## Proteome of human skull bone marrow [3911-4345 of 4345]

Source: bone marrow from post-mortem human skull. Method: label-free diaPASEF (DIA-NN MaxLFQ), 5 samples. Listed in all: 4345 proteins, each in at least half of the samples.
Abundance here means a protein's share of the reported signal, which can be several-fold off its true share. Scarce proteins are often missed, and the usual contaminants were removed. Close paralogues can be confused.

Rank	Gene	Protein	Abundance (ppm)
3911	NUP153	Nuclear pore complex protein Nup153	20
3912	ARRB1	Beta-arrestin-1	20
3913	TRIM65	E3 ubiquitin-protein ligase TRIM65	20
3914	CIAO3	Cytosolic iron-sulfur assembly component 3	19
3915	GOSR2	Golgi SNAP receptor complex member 2	19
3916	DDX55	ATP-dependent RNA helicase DDX55	19
3917	ZNF512	Zinc finger protein 512	19
3918	CCDC124	Coiled-coil domain-containing protein 124	19
3919	SDHD	Succinate dehydrogenase [ubiquinone] cytochrome b small subunit, mitochondrial	19
3920	UBE2A	Ubiquitin-conjugating enzyme E2 A	19
3921	MED14	Mediator of RNA polymerase II transcription subunit 14	19
3922	STK38L	Serine/threonine-protein kinase 38-like	19
3923	NDUFAF4	NADH dehydrogenase [ubiquinone] 1 alpha subcomplex assembly factor 4	19
3924	EXOC3L2	Exocyst complex component 3-like protein 2	19
3925	JAK1	Tyrosine-protein kinase JAK1	19
3926	TMED3	Transmembrane emp24 domain-containing protein 3	19
3927	ZCCHC3	Zinc finger CCHC domain-containing protein 3	19
3928	ARHGEF10/ARHGEF10L	Rho guanine nucleotide exchange factor 10	19
3929	DDRGK1	DDRGK domain-containing protein 1	19
3930	DOCK9	Dedicator of cytokinesis protein 9	19
3931	TRIM14	Tripartite motif-containing protein 14	19
3932	IGF2BP2	Insulin-like growth factor 2 mRNA-binding protein 2	19
3933	MICU1	Calcium uptake protein 1, mitochondrial	19
3934	TACO1	Translational activator of cytochrome c oxidase 1	19
3935	TNFAIP8L2	Tumor necrosis factor alpha-induced protein 8-like protein 2	19
3936	INTS14	Integrator complex subunit 14	19
3937	LMOD1	Leiomodin-1	19
3938	CWC25	Pre-mRNA-splicing factor CWC25 homolog	19
3939	ARMH3	Armadillo-like helical domain-containing protein 3	19
3940	UXS1	UDP-glucuronic acid decarboxylase 1	19
3941	GNA11/GNAQ	Guanine nucleotide-binding protein subunit alpha-11	19
3942	NES	Nestin	19
3943	POLR1E	DNA-directed RNA polymerase I subunit RPA49	19
3944	CNN3	Calponin-3	19
3945	LLGL1	Lethal(2) giant larvae protein homolog 1	19
3946	CNN1	Calponin-1	19
3947	NAA25	N-alpha-acetyltransferase 25, NatB auxiliary subunit	19
3948	DDHD2	Triacylglycerol hydrolase DDHD2	19
3949	C1RL	Complement C1r subcomponent-like protein	19
3950	GZMM	Granzyme M	19
3951	ZRANB2	Zinc finger Ran-binding domain-containing protein 2	19
3952	MTMR4	Phosphatidylinositol-3,5-bisphosphate 3-phosphatase MTMR4	19
3953	EMC4	ER membrane protein complex subunit 4	19
3954	BTK	Tyrosine-protein kinase BTK	19
3955	MED12	Mediator of RNA polymerase II transcription subunit 12	19
3956	ITGA4	Integrin alpha-4	19
3957	PARVG	Gamma-parvin	19
3958	PPM1G	Protein phosphatase 1G	19
3959	COA3	Cytochrome c oxidase assembly factor 3 homolog, mitochondrial	19
3960	TES	Testin	18
3961	CSTF2T	Cleavage stimulation factor subunit 2 tau variant	18
3962	TOE1	Target of EGR1 protein 1	18
3963	TAOK2	Serine/threonine-protein kinase TAO2	18
3964	VPS8	Vacuolar protein sorting-associated protein 8 homolog	18
3965	HAAO	3-hydroxyanthranilate 3,4-dioxygenase	18
3966	UTP20	Small subunit processome component 20 homolog	18
3967	NDEL1/NDE1	Nuclear distribution protein nudE-like 1	18
3968	HAUS6	HAUS augmin-like complex subunit 6	18
3969	MTMR3	Phosphatidylinositol-3,5-bisphosphate 3-phosphatase MTMR3	18
3970	CIP2A	Protein CIP2A	18
3971	MAP1A	Microtubule-associated protein 1A	18
3972	SEC13	Protein SEC13 homolog	18
3973	GORASP2	Golgi reassembly-stacking protein 2	18
3974	ASPSCR1	Tether containing UBX domain for GLUT4	18
3975	KIF20A	Kinesin-like protein KIF20A	18
3976	ANAPC5	Anaphase-promoting complex subunit 5	18
3977	IBA57	Iron-sulfur cluster assembly factor IBA57, mitochondrial	18
3978	IL4I1	L-amino-acid oxidase	18
3979	MT-ND5	NADH-ubiquinone oxidoreductase chain 5	18
3980	ARFGEF2	Brefeldin A-inhibited guanine nucleotide-exchange protein 2	18
3981	CD68	Macrosialin	18
3982	DDX41	Probable ATP-dependent RNA helicase DDX41	18
3983	CEP131	Centrosomal protein of 131 kDa	18
3984	SIRT3	NAD-dependent protein deacetylase sirtuin-3, mitochondrial	18
3985	TRIP11	Thyroid receptor-interacting protein 11	18
3986	UAP1L1	UDP-N-acetylhexosamine pyrophosphorylase-like protein 1	18
3987	VASN	Vasorin	18
3988	SIX6	Homeobox protein SIX6	18
3989	PRCC	Proline-rich protein PRCC	18
3990	PVR	Poliovirus receptor	18
3991	KRR1	KRR1 small subunit processome component homolog	18
3992	STX16	Syntaxin-16	18
3993	TSEN34	tRNA-splicing endonuclease subunit Sen34	17
3994	IGLV3-9/IGLV3-21	Immunoglobulin lambda variable 3-9	17
3995	FAM91A1	Protein FAM91A1	17
3996	CHMP4A	Charged multivesicular body protein 4a	17
3997	SEPTIN4	Septin-4	17
3998	ENG	Endoglin	17
3999	RAB3A	Ras-related protein Rab-3A	17
4000	NELFCD	Negative elongation factor C/D	17
4001	SSBP2/SSBP3	Single-stranded DNA-binding protein 2	17
4002	MFF	Mitochondrial fission factor	17
4003	HOOK3	Protein Hook homolog 3	17
4004	PCYT2	Ethanolamine-phosphate cytidylyltransferase	17
4005	CCDC51	Mitochondrial potassium channel	17
4006	FAM120B	Constitutive coactivator of peroxisome proliferator-activated receptor gamma	17
4007	RAI14	Ankycorbin	17
4008	CYP20A1	Cytochrome P450 20A1	17
4009	CRYBG1	Beta/gamma crystallin domain-containing protein 1	17
4010	ECE1	Endothelin-converting enzyme 1	17
4011	EDC3	Enhancer of mRNA-decapping protein 3	17
4012	IRAK3	Interleukin-1 receptor-associated kinase 3	17
4013	KIAA2013	Uncharacterized protein KIAA2013	17
4014	HTATIP2	Protein HTATIP2	17
4015	NOL10	Nucleolar protein 10	17
4016	TTC27	Tetratricopeptide repeat protein 27	17
4017	SAMD9L	Sterile alpha motif domain-containing protein 9-like	17
4018	PDSS2	All trans-polyprenyl-diphosphate synthase PDSS2	17
4019	RRP1B	Ribosomal RNA processing protein 1 homolog B	17
4020	SP100	Nuclear autoantigen Sp-100	17
4021	RAB5A	Ras-related protein Rab-5A	17
4022	IGHV4-4	Immunoglobulin heavy variable 4-4	17
4023	PAM	Peptidyl-glycine alpha-amidating monooxygenase	17
4024	NDUFS4	NADH dehydrogenase [ubiquinone] iron-sulfur protein 4, mitochondrial	16
4025	PXDN	Peroxidasin homolog	16
4026	CASK	Peripheral plasma membrane protein CASK	16
4027	VIPAS39	Spermatogenesis-defective protein 39 homolog	16
4028	PFN2	Profilin-2	16
4029	LMAN2L	VIP36-like protein	16
4030	ADPRS	ADP-ribosylhydrolase ARH3	16
4031	MIS12	Protein MIS12 homolog	16
4032	CNDP1	Beta-Ala-His dipeptidase	16
4033	RAB11FIP5	Rab11 family-interacting protein 5	16
4034	MTMR14	Phosphatidylinositol-3,5-bisphosphate 3-phosphatase MTMR14	16
4035	CHTF18	Chromosome transmission fidelity protein 18 homolog	16
4036	DNAAF10	Dynein axonemal assembly factor 10	16
4037	PATL1	Protein PAT1 homolog 1	16
4038	DHRS7B	Dehydrogenase/reductase SDR family member 7B	16
4039	DIS3L2	DIS3-like exonuclease 2	16
4040	HDAC7	Histone deacetylase 7	16
4041	SYN2	Synapsin-2	16
4042	EHMT2	Histone-lysine N-methyltransferase EHMT2	16
4043	SCYL2	SCY1-like protein 2	16
4044	SBNO1	Protein strawberry notch homolog 1	16
4045	SLA	Src-like-adapter	16
4046	INPPL1	Phosphatidylinositol 3,4,5-trisphosphate 5-phosphatase 2	16
4047	CLUH	Clustered mitochondria protein homolog	16
4048	IRAK4	Interleukin-1 receptor-associated kinase 4	16
4049	NUP58	Nucleoporin p58/p45	16
4050	RNASE1	Ribonuclease pancreatic	16
4051	PAPOLA	Poly(A) polymerase alpha	16
4052	FARP1	FERM, ARHGEF and pleckstrin domain-containing protein 1	16
4053	DOK1	Docking protein 1	16
4054	PYCR1	Pyrroline-5-carboxylate reductase 1, mitochondrial	16
4055	RAB8B	Ras-related protein Rab-8B	16
4056	RASA1	Ras GTPase-activating protein 1	16
4057	RAE1	mRNA export factor RAE1	16
4058	EYA2	Protein phosphatase EYA2	16
4059	SHANK3	SH3 and multiple ankyrin repeat domains protein 3	16
4060	DOK2	Docking protein 2	16
4061	NOP9	Nucleolar protein 9	15
4062	RMDN2	Regulator of microtubule dynamics protein 2	15
4063	SCAMP3	Secretory carrier-associated membrane protein 3	15
4064	ARHGEF12	Rho guanine nucleotide exchange factor 12	15
4065	FAM20C	Extracellular serine/threonine protein kinase FAM20C	15
4066	NACA	Nascent polypeptide-associated complex subunit alpha, muscle-specific form	15
4067	TCF25	Ribosome quality control complex subunit TCF25	15
4068	CNTN1	Contactin-1	15
4069	HDDC3	Guanosine-3',5'-bis(diphosphate) 3'-pyrophosphohydrolase MESH1	15
4070	ARID2	AT-rich interactive domain-containing protein 2	15
4071	RTN4IP1	NAD(P)H oxidoreductase RTN4IP1, mitochondrial	15
4072	ITCH	E3 ubiquitin-protein ligase Itchy homolog	15
4073	VPS37A	Vacuolar protein sorting-associated protein 37A	15
4074	EED	Polycomb protein EED	15
4075	OTUD4	OTU domain-containing protein 4	15
4076	KIF2C	Kinesin-like protein KIF2C	15
4077	CEP97	Centrosomal protein of 97 kDa	15
4078	VRK2	Serine/threonine-protein kinase VRK2	15
4079	STING1	Stimulator of interferon genes protein	15
4080	HECTD4	Probable E3 ubiquitin-protein ligase HECTD4	15
4081	BRD2	Bromodomain-containing protein 2	15
4082	AAMDC	Mth938 domain-containing protein	15
4083	PACSIN3	Protein kinase C and casein kinase substrate in neurons protein 3	15
4084	TMED1	Transmembrane emp24 domain-containing protein 1	15
4085	SBF1	Myotubularin-related protein 5	15
4086	AP5S1	AP-5 complex subunit sigma-1	15
4087	HAX1	HCLS1-associated protein X-1	15
4088	B3GAT3	Galactosylgalactosylxylosylprotein 3-beta-glucuronosyltransferase 3	15
4089	GXYLT1	Glucoside xylosyltransferase 1	15
4090	H1-1	Histone H1.1	15
4091	WDR70	WD repeat-containing protein 70	15
4092	RBM10	RNA-binding protein 10	15
4093	TRIM24	Transcription intermediary factor 1-alpha	15
4094	UQCC1	Ubiquinol-cytochrome c reductase complex assembly factor 1	15
4095	C6orf89	Bombesin receptor-activated protein C6orf89	15
4096	NUMBL	Numb-like protein	15
4097	HLA-F	HLA class I histocompatibility antigen, alpha chain F	15
4098	EMILIN2	EMILIN-2	15
4099	LGALS8	Galectin-8	15
4100	MAN1A2	Mannosyl-oligosaccharide 1,2-alpha-mannosidase IB	15
4101	PLA2G4A	Cytosolic phospholipase A2	15
4102	TRMT13	tRNA:m(4)X modification enzyme TRM13 homolog	15
4103	ANKRD22	Ankyrin repeat domain-containing protein 22	15
4104	GOLPH3	Golgi phosphoprotein 3	15
4105	ABR	Active breakpoint cluster region-related protein	15
4106	SLC25A40	Mitochondrial glutathione transporter SLC25A40	15
4107	ATRX	Transcriptional regulator ATRX	14
4108	SEMA7A	Semaphorin-7A	14
4109	BRAT1	Integrator complex assembly factor BRAT1	14
4110	IRF2	Interferon regulatory factor 2	14
4111	PURB	Transcriptional regulator protein Pur-beta	14
4112	DRAP1	Dr1-associated corepressor	14
4113	KIT	Mast/stem cell growth factor receptor Kit	14
4114	CDS2	Phosphatidate cytidylyltransferase 2	14
4115	AGFG2	Arf-GAP domain and FG repeat-containing protein 2	14
4116	ARHGAP30	Rho GTPase-activating protein 30	14
4117	SBF2	Myotubularin-related protein 13	14
4118	INTS6	Integrator complex subunit 6	14
4119	MTMR1	Phosphatidylinositol-3-phosphate phosphatase MTMR1	14
4120	CLASP2/CLASP1	CLIP-associating protein 2	14
4121	ARIH2	E3 ubiquitin-protein ligase ARIH2	14
4122	NF1	Neurofibromin	14
4123	CFAP20	Cilia- and flagella-associated protein 20	14
4124	MSTO1	Protein misato homolog 1	14
4125	KEAP1	Kelch-like ECH-associated protein 1	14
4126	TGFBR2	TGF-beta receptor type-2	14
4127	ERLIN1	Erlin-1	14
4128	N4BP1	NEDD4-binding protein 1	14
4129	CDK19	Cyclin-dependent kinase 19	14
4130	TTC38	Tetratricopeptide repeat protein 38	14
4131	PALD1	Paladin	14
4132	XRCC1	DNA repair protein XRCC1	14
4133	CANT1	Soluble calcium-activated nucleotidase 1	14
4134	RRP7A	Ribosomal RNA-processing protein 7 homolog A	14
4135	DTD2	D-aminoacyl-tRNA deacylase 2	14
4136	ALKBH5	RNA demethylase ALKBH5	14
4137	UTP18	U3 small nucleolar RNA-associated protein 18 homolog	14
4138	PGGT1B	Geranylgeranyl transferase type-1 subunit beta	14
4139	CWC22	Pre-mRNA-splicing factor CWC22 homolog	14
4140	DHX38	Pre-mRNA-splicing factor ATP-dependent RNA helicase PRP16	14
4141	SLC12A7	Solute carrier family 12 member 7	14
4142	SF1	Splicing factor 1	14
4143	DYM	Dymeclin	14
4144	MRPL23	Large ribosomal subunit protein uL23m	14
4145	ICMT	Protein-S-isoprenylcysteine O-methyltransferase	13
4146	TANGO6	Transport and Golgi organization protein 6 homolog	13
4147	EXOSC10	Exosome complex component 10	13
4148	HVCN1	Voltage-gated hydrogen channel 1	13
4149	PANK2	Pantothenate kinase 2, mitochondrial	13
4150	FGF23	Fibroblast growth factor 23	13
4151	GTPBP6	Putative GTP-binding protein 6	13
4152	AP3S1	AP-3 complex subunit sigma-1	13
4153	DDX56	Probable ATP-dependent RNA helicase DDX56	13
4154	HLTF	Helicase-like transcription factor	13
4155	SEPTIN1	Septin-1	13
4156	OSBPL5	Oxysterol-binding protein-related protein 5	13
4157	S100A16	Protein S100-A16	13
4158	VPS35L	VPS35 endosomal protein-sorting factor-like	13
4159	CDK5	Cyclin-dependent kinase 5	13
4160	UBXN6	UBX domain-containing protein 6	13
4161	GID8	Glucose-induced degradation protein 8 homolog	13
4162	RAB2B	Ras-related protein Rab-2B	13
4163	SOS1	Son of sevenless homolog 1	13
4164	IGFBP7	Insulin-like growth factor-binding protein 7	13
4165	ELMO2	Engulfment and cell motility protein 2	13
4166	UST	Uronyl 2-sulfotransferase	13
4167	CCNDBP1	Cyclin-D1-binding protein 1	13
4168	ECRG4	Augurin	13
4169	METTL16	RNA N(6)-adenosine-methyltransferase METTL16	13
4170	GPC4	Glypican-4	13
4171	ITPRIP	Inositol 1,4,5-trisphosphate receptor-interacting protein	13
4172	PTGES2	Prostaglandin E synthase 2	13
4173	AKAP8	A-kinase anchor protein 8	13
4174	IRAK1	Interleukin-1 receptor-associated kinase 1	13
4175	IGHV3OR15-7	Immunoglobulin heavy variable 3/OR15-7 (pseudogene)	13
4176	DUSP12	Dual specificity protein phosphatase 12	13
4177	RBPJ	Recombining binding protein suppressor of hairless	13
4178	DECR2	Peroxisomal 2,4-dienoyl-CoA reductase [(3E)-enoyl-CoA-producing]	13
4179	GALC	Galactocerebrosidase	13
4180	GBP5	Guanylate-binding protein 5	13
4181	SEPHS2	Selenide, water dikinase 2	13
4182	ABCA1	Phospholipid-transporting ATPase ABCA1	12
4183	URB2	Unhealthy ribosome biogenesis protein 2 homolog	12
4184	TUBA8	Tubulin alpha-8 chain	12
4185	APOBEC3C	DNA dC->dU-editing enzyme APOBEC-3C	12
4186	PDXDC1	Pyridoxal-dependent decarboxylase domain-containing protein 1	12
4187	HINT2	Adenosine 5'-monophosphoramidase HINT2	12
4188	TAF7	Transcription initiation factor TFIID subunit 7	12
4189	SUMO1P1	Small ubiquitin-related modifier 5	12
4190	TRAF6	TNF receptor-associated factor 6	12
4191	PPP2R2A	Serine/threonine-protein phosphatase 2A 55 kDa regulatory subunit B alpha isoform	12
4192	WRN	Bifunctional 3'-5' exonuclease/ATP-dependent helicase WRN	12
4193	RAB1B	Ras-related protein Rab-1B	12
4194	VPS28	Vacuolar protein sorting-associated protein 28 homolog	12
4195	VPS51	Vacuolar protein sorting-associated protein 51 homolog	12
4196	GATB	Glutamyl-tRNA(Gln) amidotransferase subunit B, mitochondrial	12
4197	ITM2B	Integral membrane protein 2B	12
4198	WDFY4	WD repeat- and FYVE domain-containing protein 4	12
4199	POLR3B	DNA-directed RNA polymerase III subunit RPC2	12
4200	PODNL1	Podocan-like protein 1	12
4201	TRAPPC10	Trafficking protein particle complex subunit 10	12
4202	IGHV2-5	Immunoglobulin heavy variable 2-5	12
4203	GZMH	Granzyme H	12
4204	ZNF574	Zinc finger protein 574	12
4205	MRPL22	Large ribosomal subunit protein uL22m	12
4206	MAN2A2	Alpha-mannosidase 2x	12
4207	STX18	Syntaxin-18	12
4208	POLR2G	DNA-directed RNA polymerase II subunit RPB7	12
4209	COPZ2	Coatomer subunit zeta-2	12
4210	SAMD9	Sterile alpha motif domain-containing protein 9	12
4211	TRMT61A	tRNA (adenine(58)-N(1))-methyltransferase catalytic subunit TRMT61A	12
4212	GDAP2	Ganglioside-induced differentiation-associated protein 2	12
4213	ZNF24	Zinc finger protein 24	12
4214	ARHGEF40	Rho guanine nucleotide exchange factor 40	12
4215	FBXL8	F-box/LRR-repeat protein 8	12
4216	GTF2H3	General transcription factor IIH subunit 3	12
4217	ANKRD28	Serine/threonine-protein phosphatase 6 regulatory ankyrin repeat subunit A	12
4218	DPYSL4	Dihydropyrimidinase-related protein 4	12
4219	NAGLU	Alpha-N-acetylglucosaminidase	12
4220	SAP30BP	SAP30-binding protein	11
4221	POTEI/POTEKP	POTE ankyrin domain family member I	11
4222	LAMA3	Laminin subunit alpha-3	11
4223	ANAPC1	Anaphase-promoting complex subunit 1	11
4224	ARMC10	Armadillo repeat-containing protein 10	11
4225	CREBBP	CREB-binding protein	11
4226	SF3B4	Splicing factor 3B subunit 4	11
4227	HPSE	Heparanase	11
4228	RSF1	Remodeling and spacing factor 1	11
4229	ADAMTSL4	ADAMTS-like protein 4	11
4230	LTBP4	Latent-transforming growth factor beta-binding protein 4	11
4231	FARS2	Phenylalanine--tRNA ligase, mitochondrial	11
4232	SVIL	Supervillin	11
4233	MVK	Mevalonate kinase	11
4234	KIF1B	Kinesin-like protein KIF1B	11
4235	DHRSX	Polyprenol dehydrogenase	11
4236	TBK1	Serine/threonine-protein kinase TBK1	11
4237	SCPEP1	Retinoid-inducible serine carboxypeptidase	11
4238	SMARCD1	SWI/SNF-related matrix-associated actin-dependent regulator of chromatin subfamily D member 1	11
4239	PELO	Protein pelota homolog	11
4240	ANKH	Mineralization regulator ANKH	11
4241	RBM47	RNA-binding protein 47	11
4242	UTP14A	U3 small nucleolar RNA-associated protein 14 homolog A	11
4243	MICALL2	MICAL-like protein 2	11
4244	CARD6	Caspase recruitment domain-containing protein 6	11
4245	PTRH2	Peptidyl-tRNA hydrolase 2, mitochondrial	11
4246	NAE1	NEDD8-activating enzyme E1 regulatory subunit	11
4247	ARPIN	Arpin	11
4248	MPDU1	Mannose-P-dolichol utilization defect 1 protein	11
4249	GTF2F1	General transcription factor IIF subunit 1	11
4250	INTS2	Integrator complex subunit 2	11
4251	PI4KB	Phosphatidylinositol 4-kinase beta	11
4252	SMYD5	Protein-lysine N-trimethyltransferase SMYD5	11
4253	DDX51	ATP-dependent RNA helicase DDX51	10
4254	SLFN13/SLFN11	Schlafen family member 13	10
4255	ADCY7	Adenylate cyclase type 7	10
4256	MXRA7	Matrix-remodeling-associated protein 7	10
4257	CMSS1	Protein CMSS1	10
4258	MPI	Mannose-6-phosphate isomerase	10
4259	MFAP1	Microfibrillar-associated protein 1	10
4260	DYNC1LI2	Cytoplasmic dynein 1 light intermediate chain 2	10
4261	ACAD10	Acyl-CoA dehydrogenase family member 10	10
4262	ABCC4	ATP-binding cassette sub-family C member 4	10
4263	TMEM160	Transmembrane protein 160	10
4264	SERPINE2	Glia-derived nexin	10
4265	SFSWAP	Splicing factor, suppressor of white-apricot homolog	10
4266	DENND4C	DENN domain-containing protein 4C	10
4267	PALMD	Palmdelphin	10
4268	CRISP3	Cysteine-rich secretory protein 3	9.9
4269	ISY1	Pre-mRNA-splicing factor ISY1 homolog	9.7
4270	PSME4	Proteasome activator complex subunit 4	9.7
4271	COMMD7	COMM domain-containing protein 7	9.7
4272	DHRS13	Dehydrogenase/reductase SDR family member 13	9.6
4273	BOP1	Ribosome biogenesis protein BOP1	9.6
4274	OARD1	ADP-ribose glycohydrolase OARD1	9.6
4275	NR3C1	Glucocorticoid receptor	9.6
4276	ARL6	ADP-ribosylation factor-like protein 6	9.5
4277	AACS	Acetoacetyl-CoA synthetase	9.4
4278	NUP188	Nucleoporin NUP188	9.4
4279	CAMK2B/CAMK2G	Calcium/calmodulin-dependent protein kinase type II subunit beta	9.3
4280	MBD4	Methyl-CpG-binding domain protein 4	9.3
4281	TPPP	Tubulin polymerization-promoting protein	9.2
4282	CCDC180	Coiled-coil domain-containing protein 180	9.2
4283	RSBN1	Lysine-specific demethylase 9	9.2
4284	SYDE1	Rho GTPase-activating protein SYDE1	9.1
4285	DNMBP	Dynamin-binding protein	9.1
4286	EFEMP1	EGF-containing fibulin-like extracellular matrix protein 1	8.9
4287	B3GALT6	Beta-1,3-galactosyltransferase 6	8.9
4288	MPP7	MAGUK p55 subfamily member 7	8.7
4289	HNRNPH2	Heterogeneous nuclear ribonucleoprotein H2	8.5
4290	MAN2B2	Epididymis-specific alpha-mannosidase	8.2
4291	KRT7	Keratin, type II cytoskeletal 7	8.2
4292	FAM118B	Protein FAM118B	8.2
4293	ADSS1	Adenylosuccinate synthetase isozyme 1	8.1
4294	KGD4	Alpha-ketoglutarate dehydrogenase component 4	8.1
4295	PUM3	Pumilio homolog 3	8.1
4296	YEATS4	YEATS domain-containing protein 4	8
4297	ZNG1F/ZNG1C/ZNG1E	Zinc-regulated GTPase metalloprotein activator 1F	8
4298	AMDHD2	N-acetylglucosamine-6-phosphate deacetylase	8
4299	DHX33	ATP-dependent RNA helicase DHX33	7.9
4300	MRPS33	Small ribosomal subunit protein mS33	7.8
4301	SMDT1	Essential MCU regulator, mitochondrial	7.8
4302	RDH13	Retinol dehydrogenase 13	7.8
4303	DCP2	m7GpppN-mRNA hydrolase	7.7
4304	LVRN	Aminopeptidase Q	7.7
4305	TTC7B	Tetratricopeptide repeat protein 7B	7.6
4306	PLOD2	Procollagen-lysine,2-oxoglutarate 5-dioxygenase 2	7.4
4307	POLR1A	DNA-directed RNA polymerase I subunit RPA1	7.4
4308	THG1L	Probable tRNA(His) guanylyltransferase	7.3
4309	DOCK6	Dedicator of cytokinesis protein 6	7.3
4310	TGFB2	Transforming growth factor beta-2 proprotein	7.3
4311	NPEPL1	Probable aminopeptidase NPEPL1	7.2
4312	FANCI	Fanconi anemia group I protein	7
4313	TAL1	T-cell acute lymphocytic leukemia protein 1	6.9
4314	CGNL1	Cingulin-like protein 1	6.9
4315	CLEC14A	C-type lectin domain family 14 member A	6.9
4316	HEATR5B	HEAT repeat-containing protein 5B	6.9
4317	GYG2	Glycogenin-2	6.8
4318	GTPBP2	GTP-binding protein 2	6.7
4319	HMMR	Hyaluronan mediated motility receptor	6.7
4320	OSBPL11	Oxysterol-binding protein-related protein 11	6.5
4321	SYNGR1	Synaptogyrin-1	6.3
4322	NOS3	Nitric oxide synthase 3	6.3
4323	NGLY1	Peptide-N(4)-(N-acetyl-beta-glucosaminyl)asparagine amidase	6.2
4324	ATP6V0D2	V-type proton ATPase subunit d 2	6.2
4325	TRIM56	E3 ubiquitin-protein ligase TRIM56	6.1
4326	NUDT12	NAD-capped RNA hydrolase NUDT12	6
4327	CERS5	Ceramide synthase 5	5.9
4328	SMARCAD1	SWI/SNF-related matrix-associated actin-dependent regulator of chromatin subfamily A containing DEAD/H box 1	5.9
4329	SEPSECS	O-phosphoseryl-tRNA(Sec) selenium transferase	5.7
4330	DDX60L	Probable ATP-dependent RNA helicase DDX60-like	5.6
4331	MLST8	Target of rapamycin complex subunit LST8	5.6
4332	TRIM27	Zinc finger protein RFP	5.5
4333	COQ7	NADPH-dependent 3-demethoxyubiquinone 3-hydroxylase, mitochondrial	5.5
4334	NGDN	Neuroguidin	5.2
4335	ZBED1	E3 SUMO-protein ligase ZBED1	4.8
4336	INTS4	Integrator complex subunit 4	4.5
4337	IGKV2D-29/IGKV2-29	Immunoglobulin kappa variable 2D-29	4.5
4338	CPEB4	Cytoplasmic polyadenylation element-binding protein 4	4.3
4339	GABPB1	GA-binding protein subunit beta-1	3.9
4340	TBC1D25	TBC1 domain family member 25	3.7
4341	URB1	Nucleolar pre-ribosomal-associated protein 1	3.6
4342	KALRN	Kalirin	3.6
4343	C8orf82	UPF0598 protein C8orf82	3.6
4344	FYCO1	FYVE and coiled-coil domain-containing protein 1	2.5
4345	STARD5	StAR-related lipid transfer protein 5	1.8